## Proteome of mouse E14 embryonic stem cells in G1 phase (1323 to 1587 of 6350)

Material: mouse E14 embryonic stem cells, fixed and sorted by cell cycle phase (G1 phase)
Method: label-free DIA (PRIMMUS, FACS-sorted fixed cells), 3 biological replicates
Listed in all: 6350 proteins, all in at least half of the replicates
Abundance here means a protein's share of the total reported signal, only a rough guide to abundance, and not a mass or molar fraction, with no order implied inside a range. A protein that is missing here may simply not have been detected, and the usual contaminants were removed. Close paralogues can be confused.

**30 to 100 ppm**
Aaas Aladin
Acot9 Acyl-coenzyme A thioesterase 9, mitochondrial
Adrm1 Proteasomal ubiquitin receptor ADRM1
Afg2a ATPase family gene 2 protein homolog A
Ahctf1 Protein ELYS
Akap1 A-kinase anchor protein 1, mitochondrial
Akap8 A-kinase anchor protein 8
Akr1a1 Aldo-keto reductase family 1 member A1
Ankle2 Ankyrin repeat and LEM domain-containing protein 2
Anxa2 Annexin A2
Anxa7 Annexin A7
Ap1b1 AP-1 complex subunit beta-1
Apoo MICOS complex subunit Mic26
Arl6ip5 PRA1 family protein 3
Armc8 Armadillo repeat-containing protein 8
Arpc1a Actin-related protein 2/3 complex subunit 1A
Arpc5 Actin-related protein 2/3 complex subunit 5
Arpc5l Actin-related protein 2/3 complex subunit 5-like protein
Asf1a Histone chaperone ASF1A
Ash2l Set1/Ash2 histone methyltransferase complex subunit ASH2
Atad3a ATPase family AAA domain-containing protein 3A
Atox1 Copper transport protein ATOX1
Atp6v1e1 V-type proton ATPase subunit E 1
Atp6v1f V-type proton ATPase subunit F
Basp1 Brain acid soluble protein 1
Bcat2 Branched-chain-amino-acid aminotransferase, mitochondrial
Brd4 Bromodomain-containing protein 4
Ccdc102a Coiled-coil domain-containing protein 102A
Ccdc86 Coiled-coil domain-containing protein 86
Cct6b T-complex protein 1 subunit zeta-2
Cd2bp2 CD2 antigen cytoplasmic tail-binding protein 2
Cdca8 Borealin
Cdk9 Cyclin-dependent kinase 9
Chlsn Cholesin
Ciapin1 Anamorsin
Cisd1 CDGSH iron-sulfur domain-containing protein 1
Cks2 Cyclin-dependent kinases regulatory subunit 2
Clic1 Chloride intracellular channel protein 1
Clpx ATP-dependent clpX-like chaperone, mitochondrial
Cmpk1 UMP-CMP kinase
Cnot2 CCR4-NOT transcription complex subunit 2
Cnot3 CCR4-NOT transcription complex subunit 3
Coa7 Cytochrome c oxidase assembly factor 7
Cope Coatomer subunit epsilon
Copg1 Coatomer subunit gamma-1
Cops3 COP9 signalosome complex subunit 3
Cops8 COP9 signalosome complex subunit 8
Cox7a2l Cytochrome c oxidase subunit 7A2-like, mitochondrial
Cpsf1 Cleavage and polyadenylation specificity factor subunit 1
Crnkl1 Crooked neck-like protein 1
Csnk1a1 Casein kinase I isoform alpha
Cul3 Cullin-3
Cul5 Cullin-5
Cyrib CYFIP-related Rac1 interactor B
Dcps m7GpppX diphosphatase
Ddi2 Protein DDI1 homolog 2
Ddx19a ATP-dependent RNA helicase DDX19A
Dimt1 Dimethyladenosine transferase
Dnaja3 DnaJ homolog subfamily A member 3, mitochondrial
Dnm2 Dynamin-2
Dock8 Dedicator of cytokinesis protein 8
Dst Dystonin
Eci1 Enoyl-CoA delta isomerase 1, mitochondrial
Emc8 ER membrane protein complex subunit 8
Epha2 Ephrin type-A receptor 2
Ermp1 Endoplasmic reticulum metallopeptidase 1
Erp44 Endoplasmic reticulum resident protein 44
Esf1 ESF1 homolog
Exosc5 Exosome complex component RRP46
Faf1 FAS-associated factor 1
Fam136a Protein FAM136A
Far1 Fatty acyl-CoA reductase 1
Fbxo15 F-box only protein 15
Fip1l1 Pre-mRNA 3'-end-processing factor FIP1
Fkbp9 Peptidyl-prolyl cis-trans isomerase FKBP9
Flot2 Flotillin-2
Fmr1 Fragile X messenger ribonucleoprotein 1
Fxr2 RNA-binding protein FXR2
Gabpa GA-binding protein alpha chain
Gatad2b Transcriptional repressor p66-beta
Gfm1 Elongation factor G, mitochondrial
Gigyf2 GRB10-interacting GYF protein 2
Glyr1 Cytokine-like nuclear factor N-PAC
Gmfb Glia maturation factor beta
Gng5 Guanine nucleotide-binding protein G(I)/G(S)/G(O) subunit gamma-5
Gnpda1 Glucosamine-6-phosphate deaminase 1
Gpx4 Phospholipid hydroperoxide glutathione peroxidase GPX4
Grwd1 Glutamate-rich WD repeat-containing protein 1
Gtf2e1 General transcription factor IIE subunit 1
Gtf2e2 General transcription factor IIE subunit 2
Gtf2f1 General transcription factor IIF subunit 1
Hdac2 Histone deacetylase 2
Hdgfl2 Hepatoma-derived growth factor-related protein 2
Heatr3 HEAT repeat-containing protein 3
Hk1 Hexokinase-1
Hmox1 Heme oxygenase 1
Hspbap1 HSPB1-associated protein 1
Hspbp1 Hsp70-binding protein 1
Huwe1 E3 ubiquitin-protein ligase HUWE1
Igf2bp2 Insulin-like growth factor 2 mRNA-binding protein 2
Imp3 U3 small nucleolar ribonucleoprotein protein IMP3
Impa1 Inositol monophosphatase 1
Impa2 Inositol monophosphatase 2
Impact Protein IMPACT
Itgb1 Integrin beta-1
Itpa Inosine triphosphate pyrophosphatase
Itpk1 Inositol-tetrakisphosphate 1-kinase
Kif11 Kinesin-like protein KIF11
Kif2a Kinesin-like protein KIF2A
Kif2c Kinesin-like protein KIF2C
Knop1 Lysine-rich nucleolar protein 1
Kpna1 Importin subunit alpha-5
Kpna4 Importin subunit alpha-3
Kras GTPase KRas
Larp7 La-related protein 7
Lima1 LIM domain and actin-binding protein 1
Lin7c Protein lin-7 homolog C
Lrrc40 Leucine-rich repeat-containing protein 40
Lsm14a Protein LSM14 homolog A
Mak16 Protein MAK16 homolog
Marcksl1 MARCKS-related protein
Marf1 Meiosis regulator and mRNA stability factor 1
Meaf6 Chromatin modification-related protein MEAF6
Med25 Mediator of RNA polymerase II transcription subunit 25
Mob1b MOB kinase activator 1B
Mpdu1 Mannose-P-dolichol utilization defect 1 protein
Mphosph10 U3 small nucleolar ribonucleoprotein protein MPP10
Mrpl21 Large ribosomal subunit protein bL21m
Mrpl24 Large ribosomal subunit protein uL24m
Mrpl28 Large ribosomal subunit protein bL28m
Mrpl37 Large ribosomal subunit protein mL37
Mrpl40 Large ribosomal subunit protein mL40
Mrpl45 Large ribosomal subunit protein mL45
Mrpl46 Large ribosomal subunit protein mL46
Mrpl49 Large ribosomal subunit protein mL49
Mrps24 Small ribosomal subunit protein uS3m
Mrps28 Small ribosomal subunit protein bS1m
Mrps34 Small ribosomal subunit protein mS34
Msto1 Protein misato homolog 1
Mthfd2 Bifunctional methylenetetrahydrofolate dehydrogenase/cyclohydrolase, mitochondrial
Naa35 N-alpha-acetyltransferase 35, NatC auxiliary subunit
Napa Alpha-soluble NSF attachment protein
Ncapd2 Condensin complex subunit 1
Ncbp2 Nuclear cap-binding protein subunit 2
Nckap1 Nck-associated protein 1
Ndufa10 NADH dehydrogenase [ubiquinone] 1 alpha subcomplex subunit 10, mitochondrial
Ndufb10 NADH dehydrogenase [ubiquinone] 1 beta subcomplex subunit 10
Ndufs4 NADH dehydrogenase [ubiquinone] iron-sulfur protein 4, mitochondrial
Ndufv1 NADH dehydrogenase [ubiquinone] flavoprotein 1, mitochondrial
Nipsnap1 Protein NipSnap homolog 1
Nisch Nischarin
Nol10 Nucleolar protein 10
Nol11 Nucleolar protein 11
Nol9 Polynucleotide 5'-hydroxyl-kinase NOL9
Nop14 Nucleolar protein 14
Nr0b1 Nuclear receptor subfamily 0 group B member 1
Nsa2 Ribosome biogenesis protein NSA2 homolog
Nubp2 Cytosolic Fe-S cluster assembly factor NUBP2
Nudcd2 NudC domain-containing protein 2
Nup155 Nuclear pore complex protein Nup155
Nup35 Nucleoporin NUP35
Nup37 Nucleoporin Nup37
Nup88 Nuclear pore complex protein Nup88
Odc1 Ornithine decarboxylase
Oga Protein O-GlcNAcase
Osbpl8 Oxysterol-binding protein-related protein 8
Paf1 RNA polymerase II-associated factor 1 homolog
Pafah1b3 Platelet-activating factor acetylhydrolase IB subunit alpha1
Pcm1 Pericentriolar material 1 protein
Pfdn5 Prefoldin subunit 5
Pgls 6-phosphogluconolactonase
Phf23 PHD finger protein 23
Plcb3 1-phosphatidylinositol 4,5-bisphosphate phosphodiesterase beta-3
Plin3 Perilipin-3
Plrg1 Pleiotropic regulator 1
Pmpca Mitochondrial-processing peptidase subunit alpha
Pola2 DNA polymerase alpha subunit B
Pold1 DNA polymerase delta catalytic subunit
Poldip2 Polymerase delta-interacting protein 2
Poldip3 Polymerase delta-interacting protein 3
Polr2c DNA-directed RNA polymerase II subunit RPB3
Ppan Suppressor of SWI4 1 homolog
Ppie Peptidyl-prolyl cis-trans isomerase E
Ppp1cb Serine/threonine-protein phosphatase PP1-beta catalytic subunit
Ppp1r7 Protein phosphatase 1 regulatory subunit 7
Ppp2r2a Serine/threonine-protein phosphatase 2A 55 kDa regulatory subunit B alpha isoform
Prpf31 U4/U6 small nuclear ribonucleoprotein Prp31
Prpf38b Pre-mRNA-splicing factor 38B
Prrc2a Protein PRRC2A
Prune1 Exopolyphosphatase PRUNE1
Psat1 Phosphoserine aminotransferase
Psmb10 Proteasome subunit beta type-10
Psmf1 Proteasome inhibitor PI31 subunit
Psmg1 Proteasome assembly chaperone 1
Pum1 Pumilio homolog 1
Pura Transcriptional activator protein Pur-alpha
Rab1b Ras-related protein Rab-1B
Rbm28 RNA-binding protein 28
Rbm42 RNA-binding protein 42
Rnh1 Ribonuclease inhibitor
Rps19bp1 Active regulator of SIRT1
Rrp15 RRP15-like protein
Rsl24d1 Probable ribosome biogenesis protein RLP24
Rsu1 Ras suppressor protein 1
S100a11 Protein S100-A11
Sap30bp SAP30-binding protein
Sart1 U4/U6.U5 tri-snRNP-associated protein 1
Sart3 Spliceosome associated factor 3, U4/U6 recycling protein
Sbno1 Protein strawberry notch homolog 1
Scaf8 SR-related and CTD-associated factor 8
Scpep1 Retinoid-inducible serine carboxypeptidase
Sec11a Signal peptidase complex catalytic subunit SEC11A
Seh1l Nucleoporin SEH1
Serf2 Small EDRK-rich factor 2
Sfr1 Swi5-dependent recombination DNA repair protein 1 homolog
Sgpl1 Sphingosine-1-phosphate lyase 1
Sh3bgrl3 SH3 domain-binding glutamic acid-rich-like protein 3
Slc25a11 Mitochondrial 2-oxoglutarate/malate carrier protein
Smarcad1 SWI/SNF-related matrix-associated actin-dependent regulator of chromatin subfamily A containing DEAD/H box 1
Smndc1 Survival of motor neuron-related-splicing factor 30
Sms Spermine synthase
Smyd5 Protein-lysine N-trimethyltransferase SMYD5
Snx5 Sorting nexin-5
Spcs1 Signal peptidase complex subunit 1
Spcs2 Signal peptidase complex subunit 2
Spcs3 Signal peptidase complex subunit 3
Srp14 Signal recognition particle 14 kDa protein
Srp68 Signal recognition particle subunit SRP68
Steap3 Metalloreductase STEAP3
Stk35 Serine/threonine-protein kinase 35
Suclg1 Succinate--CoA ligase [ADP/GDP-forming] subunit alpha, mitochondrial
Suclg2 Succinate--CoA ligase [GDP-forming] subunit beta, mitochondrial
Supt4h1a/Supt4h1b Transcription elongation factor SPT4-A
Suz12 Polycomb protein Suz12
Tacc3 Transforming acidic coiled-coil-containing protein 3
Thoc3 THO complex subunit 3
Thumpd1 THUMP domain-containing protein 1
Tmsb10 Thymosin beta-10
Tns3 Tensin-3
Trappc3 Trafficking protein particle complex subunit 3
Tsen15 tRNA-splicing endonuclease subunit Sen15
Tsn Translin
Tubg1 Tubulin gamma-1 chain
Txlna Alpha-taxilin
Txnl4a Thioredoxin-like protein 4A
Ubl5 Ubiquitin-like protein 5
Ubqln1 Ubiquilin-1
Ubr2 E3 ubiquitin-protein ligase UBR2
Uchl3 Ubiquitin carboxyl-terminal hydrolase isozyme L3
Ufd1 Ubiquitin recognition factor in ER-associated degradation protein 1
Uhrf1 E3 ubiquitin-protein ligase UHRF1
Urb1 Nucleolar pre-ribosomal-associated protein 1
Uso1 General vesicular transport factor p115
Usp48 Ubiquitin carboxyl-terminal hydrolase 48
Utp14a U3 small nucleolar RNA-associated protein 14 homolog A
Utp15 U3 small nucleolar RNA-associated protein 15 homolog
Utp20 Small subunit processome component 20 homolog
Wdr77 Methylosome protein WDR77
Xpc DNA repair protein complementing XP-C cells homolog
Xpo5 Exportin-5
Yy1 Transcriptional repressor protein YY1
Zc3h11a Zinc finger CCCH domain-containing protein 11A
Zfp57 Zinc finger protein 57
Znf622 Cytoplasmic 60S subunit biogenesis factor ZNF622
Zranb2 Zinc finger Ran-binding domain-containing protein 2